Title: PF3D7_1238300 (Pre-mRNA-splicing factor CWC22, putative), Plasmodium falciparum

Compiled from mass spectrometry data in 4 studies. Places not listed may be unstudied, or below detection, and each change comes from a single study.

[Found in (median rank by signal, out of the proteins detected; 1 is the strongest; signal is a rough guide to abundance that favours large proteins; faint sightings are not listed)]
- gametocytes; rank 1200 of 4300 (1 study)
- cultured cells (Plasmodium falciparum with Homo sapiens); rank 1100 of 2500 (1 study)
- cultured cells; rank 2000 of 3800 (2 studies, 1700 to 2300)
- asexual blood stage (Plasmodium falciparum with Homo sapiens); rank 2800 of 5900 (1 study)